== Glycochenodeoxycholic acid sulfate ==

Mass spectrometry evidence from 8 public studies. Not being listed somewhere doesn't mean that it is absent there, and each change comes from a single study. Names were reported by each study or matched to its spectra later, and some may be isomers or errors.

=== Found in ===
blood plasma (Homo sapiens)	5 studies
blood serum (Homo sapiens)	1 study
liver (Homo sapiens)	1 study
urine (Homo sapiens)	1 study